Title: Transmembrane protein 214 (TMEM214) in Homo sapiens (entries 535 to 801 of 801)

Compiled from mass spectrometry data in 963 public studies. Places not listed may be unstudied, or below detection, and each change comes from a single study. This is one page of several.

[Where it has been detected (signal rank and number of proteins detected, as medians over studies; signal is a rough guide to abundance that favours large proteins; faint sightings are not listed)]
  luminal progenitor cells  #3300 of 5800 (1 study)
  blood neutrophils  #2800 of 4300 (3 studies, 1300 to 3100)
  metastatic pancreatic ductal adenocarcinoma tumor  #3600 of 7000 (1 study)
  CaOV3 cells  #3100 of 5000 (1 study)
  Burkitt lymphoma tumor  #3000 of 4900 (1 study)
  nasal epithelium ALI culture  #2900 of 4300 (1 study)
  Ewing sarcoma xenograft tumors (Homo sapiens with Mus musculus)  #3300 of 5600 (1 study)
  SK-N-BE(2)-C cells  #3100 of 4700 (1 study)
  SK-OV-3 cells  #3100 of 4900 (2 studies, 3100 to 3200)
  stem cell-derived islets  #3100 of 4700 (1 study)
  HEK293A cells  #3000 of 4400 (1 study)
  NCI-H292 cells  #3500 of 6000 (1 study)
  naive pluripotent stem cells  #3000 of 4300 (1 study)
  NT2-D1 cells  #3200 of 4800 (1 study)
  heart left ventricle  #3700 of 6800 (2 studies, 3600 to 3900)
  skin organoid epidermis  #3800 of 7100 (1 study)
  SK-MEL-239 cells  #3200 of 4700 (1 study)
  prefrontal cortex  #4300 of 8500 (1 study)
  HEK293 Flp-In cells  #4300 of 8400 (1 study)
  vertebra bone marrow  #3500 of 5400 (1 study)
  telencephalic organoids  #3600 of 5900 (1 study)
  CD4+CCR6+ T cells  #3300 of 5000 (1 study)
  skin tumor  #3800 of 6500 (1 study)
  memory T cells  #3600 of 5500 (1 study)
  CD34+ hematopoietic stem/progenitor cells  #4000 of 7000 (1 study)
  kidney tubulointerstitium  #4000 of 6800 (1 study)
  pancreatic duct-like organoids  #3400 of 5000 (2 studies, 2700 to 4200)
  peripheral blood mononuclear cells  #3800 of 6100 (4 studies, 3100 to 4600)
  VCaP cells  #3900 of 6300 (2 studies, 3800 to 3900)
  HEK293T cells (Homo sapiens with Severe acute respiratory syndrome coronavirus 2)  #3600 of 5200 (1 study)
  QBI-293 cells  #4200 of 7000 (1 study)
  LP-1 cells  #4600 of 8100 (1 study)
  OPM-2 cells  #4600 of 8100 (1 study)
  soleus muscle  #3900 of 5800 (1 study)
  pelvis  #3800 of 5400 (1 study)
  naive T cells  #3800 of 5400 (1 study)
  colon cancer cells  #4000 of 6100 (1 study)
  iPSC-derived retinal pigment epithelium  #4500 of 7600 (1 study)
  cortical organoids  #4200 of 6100 (1 study)
  jejunal mucosa  #4300 of 6400 (1 study)
  choroid plexus organoids  #4300 of 6300 (1 study)
  cardiac organoids  #4400 of 6600 (1 study)
  adrenal gland  #4600 of 6900 (2 studies, 4200 to 5000)
  medulloblastoma  #4900 of 7700 (2 studies, 4200 to 5700)
  Ewing sarcoma cells  #5100 of 7300 (1 study)
  medulloblastoma tumor  #5700 of 8300 (1 study)

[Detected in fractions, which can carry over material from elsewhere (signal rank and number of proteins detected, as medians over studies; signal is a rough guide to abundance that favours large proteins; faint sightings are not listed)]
  lung adenocarcinoma cell lines, membranes  #180 of 2200 (1 study)
  PNT2 cells, membranes  #250 of 3000 (1 study)
  HEK293T cells, REEP5-positive ER membrane vesicles  #280 of 3700 (1 study)
  Caco-2 cells, membranes  #280 of 2600 (1 study)
  fibroblasts, organelles  #500 of 6700 (1 study)
  fibroblasts, nucleus (Homo sapiens with Murine respirovirus)  #500 of 6600 (1 study)
  fibroblasts, nucleus  #500 of 6600 (1 study)
  HEK293T cells, SEC61b-positive ER membrane vesicles  #270 of 1700 (1 study)
  fibroblasts, organelles (Homo sapiens with Murine respirovirus)  #540 of 6700 (1 study)
  SHEP21N cells, membranes  #410 of 3200 (1 study)
  PC-3 cells, membranes  #500 of 4600 (1 study)
  fibroblasts, mitochondria  #370 of 2300 (1 study)
  glioblastoma cells, mitochondria-associated membranes  #700 of 7500 (1 study)
  SK-BR-3 cells, membranes  #430 of 2500 (1 study)
  IMR-90 cells, soluble fraction  #810 of 7100 (1 study)
  RPE1 cells, chromatin  #660 of 4600 (1 study)
  pancreatic cancer cell lines, nucleus  #530 of 2800 (1 study)
  HCT116 cells, nucleus  #620 of 3700 (2 studies, 560 to 690)
  pancreatic cancer cell lines, cell surface  #620 of 3600 (1 study)
  MRC-5 cells, membranes  #560 of 2800 (1 study)
  IMR-90 cells, insoluble fraction  #970 of 7300 (1 study)
  metastatic melanoma tissue, extracellular vesicles  #950 of 6000 (1 study)
  plasma cells, cell surface  #730 of 3500 (1 study)
  Huh7 cells, nucleus  #810 of 4200 (1 study)
  BLaER1 cells, chromatin  #880 of 4800 (1 study)
  NCCIT cells, membranes  #760 of 3400 (1 study)
  engineered vascular tissue, soluble extract  #1200 of 8100 (1 study)
  myoblasts, membranes  #760 of 3000 (1 study)
  SK-N-BE(2)-C cells, plasma membrane  #1000 of 4900 (1 study)
  RPMI 8226 cells, cell surface  #890 of 3400 (1 study)
  HEK293 cells, polysome fractions 9-10  #840 of 2900 (1 study)
  KBM-7 cells, chromatin  #920 of 3200 (1 study)
  K562 cells, mitochondria  #910 of 3100 (1 study)
  HEK293T cells, microsomes  #1300 of 6400 (1 study)
  K562 cells, NP-40-soluble fraction  #1300 of 5400 (1 study)
  HEK293 cells, mitochondria  #1500 of 6900 (3 studies, 1000 to 1800)
  Huh7 cells, cytoplasm  #1400 of 5700 (1 study)
  A549 cells, early endosomes (Homo sapiens with Influenza A virus)  #1700 of 7400 (1 study)
  iPSC-derived cardiac fibroblast matrix, decellularized extracellular matrix  #1700 of 5700 (1 study)

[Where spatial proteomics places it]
  endoplasmic reticulum  U2OS cells, MRC-5 cells, HFFF2 cells, HEK293 cells, THP-1 cells, CFBE41o- cells

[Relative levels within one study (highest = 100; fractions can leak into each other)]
  thyroid cancer cells 100, central nervous system cancer cell lines 98, kidney cancer cell lines 78, skin cancer cell lines 67, down to haematopoietic and lymphoid cancer cell lines 37
  hCMEC/D3 cells crude membranes 100, HBMEC/ciB cells crude membranes 63, hCMEC/D3 cells plasma membrane 55, HBMEC/ciB cells plasma membrane 29
  HCC1569 cells 100, HCC70 cells 66, HCC1954 cells 63, BT-549 cells 59, down to HCC1187 cells 45
  hepatic stellate cells 100, hepatocytes 83, liver sinusoidal endothelial cells 74, Kupffer cells 30
  foreskin fibroblasts 100, embryonic stem cells 60, embryoid bodies 49
  foreskin fibroblasts 100, embryoid bodies 57, embryonic stem cells 54
  SD-1 cells 100, HL-60 cells 97, SKM-1 cells 81, U-937 cells 76, down to THP-1 cells 34
  RPMI-7951 cells 100, G-361 cells 81, SK-MEL-3 cells 78, SH-4 cells 64, down to SK-MEL-1 cells 19
  SU.86.86 cells 100, KYSE-270 cells 78, TT cells 35, COR-L24 cells 28
  fractions of trophectoderm stem cells: nanovesicles 100, whole 38
  RPE1 cells 100, U2OS cells 98, HCT116 cells 69, HEK293T cells 52
  PLC/PRF/5 cells 100, HepG2 cells 96, HuH-6 cells 81, SNU-387 cells 78, down to Hep3B cells 34
  NCI-H2030 cells 100, K562 cells 79, LPS141 cells 67, SK-MEL-147 cells 64, down to Jurkat cells 38
  SW1990 cells 100, Panc 10.05 cells 84, HPAC cells 59, AsPC-1 cells 54, down to MIA PaCa-2 cells 47
  PLC/PRF/5 cells 100, HepG2 cells 96, Huh-6 cells 81, SNU-387 cells 77, down to Hep3B cells 34
  astrocytes 100, GIN28 cells 71, GIN31 cells 58, GIN8 cells 43
  fractions of neural stem cells: nucleus 100, whole 38, cytosol 24
  fractions of HEK293T cells: REEP5-positive ER membrane vesicles 100, microsomes 13, whole 7
  fractions of HEK293T cells: SEC61b-positive ER membrane vesicles 100, microsomes 24, whole 13
  fractions of MDA-MB-231 cells: motile vesicles 100, blebbisomes 90, large extracellular vesicles 74, small extracellular vesicles 29

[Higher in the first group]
  primary B cells isolated from human peripheral blood and cultured | EBV infection (2 days) vs uninfected | 1.3× (n=3)
  primary B cells isolated from human peripheral blood and cultured | EBV infection (4 days) vs uninfected | 1.8× (n=3)
  primary B cells isolated from human peripheral blood and cultured | EBV infection (7 days) vs uninfected | 1.9× (n=3)
  primary B cells isolated from human peripheral blood and cultured | EBV infection (14 days) vs uninfected | 2× (n=3)
  primary B cells isolated from human peripheral blood and cultured | EBV infection (28 days) vs uninfected | 1.9× (n=3)
  surgically resected breast tissue from patients with triple-negative breast cancer | triple-negative breast tumor vs matched adjacent non-tumor tissue | 2.5× (n=9)
  brain microvessels isolated from post-mortem human cortex | development group (neonates and infants) vs children and adults | 2× (n=10)
  extracellular vesicles isolated from the interstitium of human colon tissue | colon tumour vs non-tumour mucosa | 2.4× (n=10)
  colon tissue from colorectal cancer patients | colorectal cancer tumor vs adjacent normal tissue | 1.6× (n=45)
  day-12 induced neurons derived from human H9 embryonic stem cells | Torin vs untreated, in quintuple ER-phagy receptor knockout | 1.3× (n=3)
  human iPSC-derived endothelial cells vs human induced pluripotent stem cells | iPSC-derived endothelial cells (day 21) vs undifferentiated iPSCs | 1.8× (n=3)
  human Ff-I01 iPSCs differentiated into hepatocyte-like cells in 2D culture | day 4 of differentiation vs day 0 iPSCs | 1.9× (n=2)
  human Ff-I01 iPSCs differentiated into hepatocyte-like cells in 2D culture | day 7 of differentiation vs day 0 iPSCs | 2.5× (n=3)
  human Ff-I01 iPSCs differentiated into hepatocyte-like cells in 2D culture | day 9 of differentiation vs day 0 iPSCs | 2.6× (n=3)
  human Ff-I01 iPSCs differentiated into hepatocyte-like cells in 2D culture | day 11 of differentiation vs day 0 iPSCs | 3.8× (n=3); this study has 3 more such comparisons
  human JeKo-1 mantle cell lymphoma cells with CRISPR activation | CTL019 CAR-T cells (3 days) vs no CAR-T cells, non-targeting control | 2.1× (n=3)
  human LM3 hepatocellular carcinoma cells | MALAT1 knockdown vs negative control | 1.7× (n=3)
  lung tissue of non-small cell lung cancer patients | lung tumor vs normal tumor-adjacent tissue | 1.6× (n=25)
  monocyte-derived myeloid cells from healthy human blood donors vs monocytes from healthy human blood donors | M1 macrophages vs monocytes | 2.6× (n=3)
  monocyte-derived myeloid cells from healthy human blood donors vs monocytes from healthy human blood donors | M2 macrophages vs monocytes | 2.6× (n=3)
  human MCF10A cells | TGF-β1 (10 days) vs untreated | 2.1× (n=2)
  human MDA-MB-435 cells | CPYPP (10 µM, 24 h) vs untreated | 1.6× (n=2)
  human pancreatic ductal adenocarcinoma cells | JWJ-01-306 (5 days) vs DMSO | 1.5× (n=3)
  pancreatic cells differentiated in vitro from human embryonic stem cell line HUES8 | day 59 duct-like organoids vs day 13 pancreatic progenitors | 1.4× (n=3)
  human PaTu-8902 pancreatic cancer cells | 5 uM brequinar (24 h) vs DMSO | 1.4× (n=3)
  human PaTu-8902 pancreatic cancer cells | 500 nM brequinar (7 days) vs DMSO | 1.4× (n=3)
  human PaTu-8988T pancreatic cancer cells | 5 uM brequinar (24 h) vs DMSO | 1.4× (n=3)
  human PC3 prostate cancer cells vs human RWPE-1 benign prostate epithelial cells | PC3 prostate cancer cells vs benign RWPE-1 cells, both in MEM | 1.5× (n=3)
  human induced pluripotent stem cell-derived retinal pigment epithelium monolayers | 48 h after enzymatic dissociation vs undissociated monolayer | 1.4× (n=3)
  human RPE1 cells arrested in G1 with palbociclib | palbociclib alone (enlarged) vs palbociclib plus Torin1 for 6 days | 1.4× (n=3)
  in vitro differentiated human SGBS adipocytes | 10 µM TBBPA vs DMSO (8 days) | 1.8× (n=4)
  human SH-SY5Y neuroblastoma cells | retinoic acid in 10% FBS for 6 days vs undifferentiated | 4.2× (n=3)
  human SK-MEL-2 melanoma cells | CDS2 knockout vs control sgRNA | 1.7× (n=4)
  in vitro stimulated primary human T cells | chronic vs acute stimulation at day 6 | 1.5× (n=3)
  human U1 promonocytic cells latently infected with HIV-1 | DON vs untreated | 1.4× (n=3)
  human U1 promonocytic cells latently infected with HIV-1 | DON plus prostratin vs untreated | 1.4× (n=3)
  human U-2 OS osteosarcoma cells | CPSF6 knockdown vs non-silencing control, both at 32 °C | 1.6× (n=4)
  chromatin fraction of human U2OS cells | H2O2 (60 min) vs untreated | 1.9× (n=4)
  human U937 promonocytic cells | DON vs untreated | 1.4× (n=3)
  human U937 promonocytic cells | DON plus prostratin vs untreated | 1.4× (n=3)

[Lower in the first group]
  human A549-ACE2 cells | SARS-CoV-2 infection (24 h) vs uninfected | 1.3× (n=2)
  human Calu-3 cells | SARS-CoV-2 infection (24 h) vs mock | 1.4× (n=3)
  engineered cardiac microtissues from human embryonic stem cell-derived cardiomyocytes and fibroblasts | hESC-macrophage engraftment vs no macrophages, day 3 | 1.6× (n=7)
  10-week cortical organoids differentiated from human induced pluripotent stem cells vs human induced pluripotent stem cells (UCLiOO017-A-1 line) | cortical organoids (IDMA medium) vs undifferentiated iPSCs | 5× (n=3)
  10-week cortical organoids differentiated from human induced pluripotent stem cells vs human induced pluripotent stem cells (UCLiOO017-A-1 line) | cortical organoids (BrainPhys medium) vs undifferentiated iPSCs | 5.4× (n=3)
  human neural stem cells differentiated in culture for 14 days vs human neural stem cells in culture | 14 days of differentiation (PBS) vs undifferentiated | 2× (n=3)
  human neocortex-derived neuroepithelial stem cell cultures | 30 days of differentiation vs undifferentiated stem cells | 1.8× (n=3)
  human neocortex-derived neuroepithelial stem cell cultures | 90 days of differentiation vs undifferentiated stem cells | 1.9× (n=3)
  human neocortex-derived neuroepithelial stem cell cultures | 120 days of differentiation vs undifferentiated stem cells | 1.8× (n=2)
  microdissected parenchymal regions of pancreas from pancreatic ductal adenocarcinoma patients | neoplastic parenchyma vs histologically healthy acinar parenchyma | 4× (n=9)
  human gingival fibroblasts cultured in vitro | HSV-1 infection 72 h vs 0 h | 1.5× (n=3)
  patient-derived GNS166 glioma stem cells cultured as adherent neural stem cell cultures | 5 µM FRB44 vs untreated | 1.5× (n=4)
  patient-derived GNS166 glioma stem cells cultured as adherent neural stem cell cultures | 5 µM FRB56 vs untreated | 1.5× (n=4)
  human FreeStyle 293-F (HEK293) suspension cells | AAV5 triple transfection (72 h) vs mock transfection | 1.5× (n=3)
  hepatic progenitor cells (day 9 of differentiation) derived from human embryonic stem cells | HNF4A DNA-binding domain deletion vs wild type, at day 9 | 3× (n=4)
  immature hepatocytes (day 16 of differentiation) derived from human embryonic stem cells | HNF4A DNA-binding domain deletion vs wild type, at day 16 | 2.2× (n=4)
  human Huh7.5 hepatoma cells transduced with lentivirus | Zika virus infection vs mock, in empty-vector control cells | 1.9× (n=4)
  proliferative early-passage human IMR90 lung fibroblasts | Inflachromene (5 days) vs untreated | 1.6× (n=3)
  human hiPSC-derived Ngn2-induced neurons vs human hiPSCs | Ngn2-induced neurons (18 days) vs hiPSCs | 2.3× (n=2)
  H9 human embryonic stem cells differentiating into induced neurons by NGN2 induction | day 2 vs day 0 of neuronal differentiation | 1.3× (n=2)
  H9 human embryonic stem cells differentiating into induced neurons by NGN2 induction | day 4 vs day 0 of neuronal differentiation | 1.7× (n=2)
  H9 human embryonic stem cells differentiating into induced neurons by NGN2 induction | day 6 vs day 0 of neuronal differentiation | 1.8× (n=2)
  H9 human embryonic stem cells differentiating into induced neurons by NGN2 induction | day 8 vs day 0 of neuronal differentiation | 1.6× (n=2); this study has 2 more such comparisons
  human iPSC-derived cells carrying doxycycline-inducible NGN2, cultured feeder-free | day 7 of neuronal induction vs undifferentiated iPSCs | 1.8× (n=3)
  human iPSC-derived cells carrying doxycycline-inducible NGN2, cultured feeder-free | day 14 of neuronal induction vs undifferentiated iPSCs | 2× (n=3)
  human iPSC-derived cardiomyocytes | day 60 vs day 5 of maturation, wild type | 4.1× (n=3)
  human KOLF2.1J iPSCs differentiated into neurons in culture | day 10 of neuronal differentiation vs undifferentiated iPSCs | 1.9× (n=5)
  human KOLF2.1J iPSCs differentiated into neurons in culture | day 14 of neuronal differentiation vs undifferentiated iPSCs | 2.3× (n=5)
  human KOLF2.1J iPSCs differentiated into neurons in culture | day 21 of neuronal differentiation vs undifferentiated iPSCs | 2.6× (n=5)
  human KOLF2.1J iPSCs differentiated into neurons in culture | day 28 of neuronal differentiation vs undifferentiated iPSCs | 4× (n=5)
  human JeKo-1 mantle cell lymphoma cells with CRISPR activation | RNF19B activation vs non-targeting control, both after CTL019 CAR-T cells | 2× (n=3)
  human K562 chronic myeloid leukemia cells and their imatinib-resistant derivative ImR | imatinib-resistant ImR vs parental K562, both drug-free | 1.3× (n=4)
  immortalized human KM155C25 skeletal muscle satellite cells | differentiation day 1 (24 h) vs proliferating myoblasts (day -1) | 1.6× (n=3)
  immortalized human KM155C25 skeletal muscle satellite cells | differentiation day 2 (48 h) vs proliferating myoblasts (day -1) | 1.4× (n=3)
  immortalized human KM155C25 skeletal muscle satellite cells | differentiation day 4 (96 h) vs proliferating myoblasts (day -1) | 1.4× (n=3)
  human LUHMES cells differentiated towards neurons in culture | day 15 of differentiation vs day 0, wild type | 1.8× (n=3)
  human MCF-7 breast cancer cells | human plasma-like medium vs conventional DMEM, both in 2D culture | 1.6× (n=4)
  human MCF7 breast cancer cells | long-term estrogen-deprived (LTED) cells in their own estrogen-free medium vs parental cells in normal medium | 1.6× (n=3)
  human MCF7 breast cancer cells | long-term estrogen deprivation vs parental regular medium | 1.5× (n=3)
  human MDA-MB-231 breast cancer cells vs human MCF-10A breast epithelial cells | MDA-MB-231 triple-negative breast cancer cells vs non-tumorigenic MCF-10A cells | 2.5× (n=9)
  WHO grade I meningioma tumour tissue from patients | formalin-fixed paraffin-embedded vs fresh frozen preservation | 1.7× (n=8)
  primary human myotubes differentiated in culture from skeletal muscle myoblasts in serum-free medium | day 10 vs day 1 of differentiation, without IGF1 | 1.7× (n=4)
  primary human myotubes differentiated in culture from skeletal muscle myoblasts in serum-free medium | day 10 vs day 1 of differentiation, with IGF1 | 1.8× (n=4)
  formalin-fixed paraffin-embedded pancreas tissue from people | acinar cell carcinoma vs normal | 10× (n=9)
  formalin-fixed paraffin-embedded pancreas tissue from people | pancreatoblastoma vs normal | 37× (n=9)
  formalin-fixed paraffin-embedded pancreas tissue from people | pancreatic ductal adenocarcinoma vs normal | 64× (n=9)
  formalin-fixed paraffin-embedded pancreas tissue from people | pancreatoblastoma vs acinar cell carcinoma | 3.8× (n=10)
  human ReNcell neural stem cells differentiated into neurons | day 3 vs day 0 of neuronal induction, 3D culture | 1.3× (n=2)
  primary human retinal endothelial cells | miR-143 mimic vs scrambled control miRNA | 1.9× (n=4)
  human SH-SY5Y neuroblastoma cells | differentiation for 10 days vs undifferentiated, wild type | 2.2× (n=3)
  human SUM159 breast cancer cells | MZ1-resistant vs parental | 1.6× (n=4)
  human THP-1 cells | Semliki Forest virus infection vs mock | 1.6× (n=4)
  PMA-differentiated human THP-1 macrophages | MVA infection (12 h) vs mock-infected (12 h) | 1.4× (n=2)
  PMA-differentiated human THP-1 macrophages | MVA infection with cytosine arabinoside (12 h) vs mock-infected (12 h) | 1.6× (n=2)
  human U251 glioblastoma cells under continuous temozolomide treatment | temozolomide for 10 days vs untreated | 1.5× (n=5)

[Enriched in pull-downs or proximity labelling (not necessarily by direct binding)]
  anti-HA pull-downs of ER-enriched post-mitochondrial fractions from human A549 cells | calnexin-HA pull-down vs untagged-cell pull-down, mock-infected | 12× (n=6)
  surface-biotinylated proteins from immortalized human astrocyte cell line | biotin-labelled surface pull-down vs no-biotin control | quantified only in Astro biotin (n=3)
  streptavidin pull-downs of biotinylated proteins from human cells expressing TurboID constructs | TurboID-KCNK3 pull-down vs YFP or empty-vector control | quantified only in TurboID-KCNK3 (n=4)
  streptavidin pull-downs of BN2-labeled proteins from human cells with doxycycline-inducible APEX2-ILK | APEX2-ILK induced vs not induced | 2.3× (n=3)
  GFP pull-downs from human cultured epithelial cells | TXNDC15-GFP pull-down vs control IP | quantified only in TXNDC15-GFP IP (n=2)
  neutravidin pull-downs of clicked probe-labeled proteins from human epithelial cancer cells | x-alk-IAA probe with UV vs without UV | quantified only in x-alk-IAA UV (n=4)
  neutravidin pull-downs of clicked probe-labeled proteins from human epithelial cancer cells | x-alk-TA probe with UV vs without UV | 4.3× (n=4)
  anti-IGF2BP3 or control IgG immunoprecipitates from human HCT116 cells | anti-IGF2BP3 pull-down with RNase wash vs control IgG, DMSO vehicle | quantified only in IGF2BP3 DMSO RNase (n=3)
  anti-GFP pull-downs from human HCT116 cells | TSR1-GFP pull-down vs untagged control | 4.5× (n=3)
  BirA*-FLAG bait BioID streptavidin pull-downs from human Flp-In T-REx 293 cells | Kir2.1 Δ314-315 mutant BioID vs transmembrane control BioID | 3.3× (n=3)
  antibody-guided proximity-labeling pull-downs from human HEK293T cells | anti-TOMM20 antibody vs control IgG | 5.2× (n=3)
  human 293T cells | organic solvent extraction of cross-linked nucleic acid-protein complexes vs total cell lysate | 4.9× (n=3)
  anti-FLAG pull-downs from human HEK293T cells | FLAG-Nup50 (aa 1-120) pull-down vs empty vector | quantified only in FLAG-Nup50 1-120 (n=3)
  human 293T cells expressing APEX2 alone or APEX2-tagged ER exit site components | APEX2-SEC12 vs APEX2 alone, in TECPR2 mutant cells | quantified only in MUT SEC12 (n=4)
  streptavidin pull-downs of APEX2-labelled proteins from human HEK293T cells expressing APEX2 fusion constructs | wild-type ZFP36L1-APEX2 pull-down vs GFP-APEX2 control | 2.8× (n=3)
  anti-FLAG pull-downs from human HEK293T cells co-expressing PLD3 and FICD | PLD3-FLAG pull-down vs untagged PLD3 control | quantified only in PLD3-FLAG bait (n=3)
  streptavidin pull-downs from ER membrane fractions of human HEK293T cells treated with oleic acid | TurboID-TMEM120A vs TurboID-NES | 16× (n=3)
  streptavidin pull-downs of biotinylated proteins from human HMC-1.2 mast cell leukemia cells expressing IRE1α-TurboID vs streptavidin pull-downs of biotinylated proteins from human HMC-1.2 mast cell leukemia cells expressing V5-TurboID | IRE1α-TurboID vs V5-TurboID control, both with DMSO | quantified only in IRE1a DMSO (n=3)
  streptavidin pull-downs of biotinylated proteins from human HMC-1.2 mast cell leukemia cells expressing IRE1α-TurboID vs streptavidin pull-downs of biotinylated proteins from human HMC-1.2 mast cell leukemia cells expressing V5-TurboID | IRE1α-TurboID vs V5-TurboID control, both with tunicamycin | 34× (n=3)
  streptavidin pull-downs of biotinylated proteins from human HMC-1.2 mast cell leukemia cells expressing IRE1β-TurboID vs streptavidin pull-downs of biotinylated proteins from human HMC-1.2 mast cell leukemia cells expressing V5-TurboID | IRE1β-TurboID vs V5-TurboID control, both with DMSO | quantified only in IRE1b DMSO (n=3)
  streptavidin pull-downs of biotinylated proteins from human HMC-1.2 mast cell leukemia cells expressing IRE1β-TurboID vs streptavidin pull-downs of biotinylated proteins from human HMC-1.2 mast cell leukemia cells expressing V5-TurboID | IRE1β-TurboID vs V5-TurboID control, both with tunicamycin | 15× (n=3)
  streptavidin pull-downs of miniTurbo proximity labelling in human KBM7 cells | APH1A-miniTurbo pull-down vs GFP-miniTurbo, both DMSO | 3.2× (n=3)
  human L3.6sl pancreatic cancer cells | 3D spheroids (tumor-initiating cell enriched) vs 2D culture | 1.5× (n=2)
  anti-FLAG pull-downs from human MDA-MB-231 cells | Flag-UBL3 pull-down vs Flag-UBL3 C113/114A mutant pull-down | quantified only in Flag-UBL3 (n=3)
  RNA pull-downs from differentiated primary human skeletal muscle myotubes | TMEM9B-AS1 RNA pull-down vs negative control RNA pull-down | quantified only in TMEM9B-AS1 RNA (n=3)
  GFP-Trap pull-downs from transfected human RPE-1 cells | LAMTOR1-GFP pull-down vs GFP alone, in USP32 wild-type cells | 5.1× (n=3)
  streptavidin-enriched proteins from human SJSA-1 cells photo-crosslinked with clickable probes | probe 2 vs Navtemadlin alone without probe | quantified only in Probe 2 (n=4)
  biotin-azide Neutravidin pull-downs of photo-crosslinked probe-labelled proteins from human SJSA-1 cells | OB-b3 probe (1 µM) vs null probe (20 µM) | quantified only in OB-b3 probe (n=4)
  biotin-azide Neutravidin pull-downs of photo-crosslinked probe-labelled proteins from human SJSA-1 cells | OP-1 probe (10 µM) vs null probe (20 µM) | quantified only in OP-1 probe (n=4)
  biotin-azide Neutravidin pull-downs of photo-crosslinked probe-labelled proteins from human SJSA-1 cells | PP-2 probe (5 µM) vs null probe (20 µM) | quantified only in PP-2 probe (n=4)
  streptavidin-type (NeutrAvidin) enrichment of probe-labelled proteins from human SJSA-1 cells | OB-b3 probe vs parent compound OB-b alone | quantified only in probe (n=4)
  biotin-neutravidin enrichments of photo-crosslinked, clicked proteins from human SJSA-1 osteosarcoma cells | probe PP-2 vs parent compound without probe | quantified only in probe (n=4)
  BioID proximity-labelled proteins from human T-REx HEK293 cells | NS4A BioID vs negative control | 6.2× (n=4)
  surface-biotinylated proteins from human U-87 MG glioblastoma cells | biotin-labelled surface pull-down vs no-biotin control | quantified only in U87 biotin (n=3)
  streptavidin pull-downs from human U87MG glioma cells | surface-biotinylated capture vs control capture, normoxia | 3.6× (n=3)
  streptavidin pull-downs from human U87MG glioma cells | endocytosed biotinylated capture vs control capture, normoxia | 3.1× (n=3)

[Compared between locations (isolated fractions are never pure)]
  Homo sapiens A549 cells | late vs early endosomes, infected without amphotericin B | 1.6× lower (n=3)
  washed milk fat globules from human breast milk | milk fat globule membrane fraction vs intact milk fat globules | 4.5× higher (n=12)
  Homo sapiens | cancer-associated fibroblasts vs cancer cell lines | 1.8× higher (n=3)
  Homo sapiens CD4+ T cells | nucleus vs cytosol, resting cells | 10× higher (n=3)
  cortical brain tissue of healthy adult humans | isolated cerebral vessels vs bulk cortical tissue | 5.5× higher (n=4)
  Homo sapiens cultured cells | nucleus vs cytoplasm in mock-infected cells | 9.5× higher (n=4)
  Homo sapiens | fibroblasts vs embryonic stem cells | 3.1× higher (n=3)
  Homo sapiens | fibroblasts vs iPSCs | 1.5× higher (n=3)
  Homo sapiens | foreskin fibroblasts vs H9 embryonic stem cells | 1.7× higher (n=3)
  Homo sapiens | foreskin fibroblasts vs HS980 embryonic stem cells | 1.8× higher (n=3)
  Homo sapiens foreskin fibroblasts | nuclear vs cytoplasmic fraction, mock-infected | 1.5× higher (n=3)
  Homo sapiens HBMEC/ciB cells | plasma membrane vs crude membrane in HBMEC/ciB cells | 2× lower (n=3)
  Homo sapiens plasma membrane | HBMEC/ciB vs hCMEC/D3 plasma membrane | 1.5× lower (n=3)
  Homo sapiens hCMEC/D3 cells | plasma membrane vs crude membrane in hCMEC/D3 cells | 1.9× lower (n=3)
  Homo sapiens HEK293F cells | nuclear fraction vs cytoplasmic fraction | 2.7× higher (n=4)
  human HEK293T cells expressing cleavable epitope-tagged REEP5 | microsomes vs cell lysate | 1.9× higher (n=3)
  human HEK293T cells expressing cleavable epitope-tagged SEC61b | microsomes vs cell lysate | 1.6× higher (n=3)
  Homo sapiens | low-density vs normal-density neutrophils, both after surgery | 15× lower (n=4)
  extracellular vesicles from human MDA-MB-231 breast cancer cells | MoVes vs small EVs | 3.6× higher (n=3)
  human neural stem cells | nucleus vs whole cell input | 2.4× higher (n=4)
  human neural stem cells | nucleus vs cytosol | 4.2× higher (n=4)
  Homo sapiens | hSYN1::dTomato+ neurons vs SOX2::EGFP+ progenitors at day 40 | 1.3× lower (n=3)
  Homo sapiens | ductal organoids vs exocrine tissue | 3.7× lower (n=2)
  Homo sapiens | islets vs exocrine tissue, non-pregnant | 3.6× lower (n=6)

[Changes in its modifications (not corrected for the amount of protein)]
  T50 phosphorylation (Q6NUQ4): human cardiac myocytes (HCM) in culture | 10% serum (10 min) vs untreated | 15× higher (n=4)
  T97 phosphorylation (Q6NUQ4): human MIA PaCa-2 pancreatic cancer cells | MRTX1257 (24 h) vs DMSO | 1.5× lower (n=4)
  T97 phosphorylation (Q6NUQ4): human retinal pigment epithelial cells | USP7 inhibitor (2 h) vs untreated | 1.4× lower (n=3)
  T97 phosphorylation (Q6NUQ4): human retinal pigment epithelial cells | USP7 inhibitor (4 h) vs untreated | 1.4× lower (n=2)
  T97 phosphorylation (Q6NUQ4): human retinal pigment epithelial cells | okadaic acid vs untreated | 1.3× lower (n=3)
  T97 phosphorylation (Q6NUQ4): human SW837 colorectal cancer cells | MRTX1257 (72 h) vs DMSO | 1.5× lower (n=4)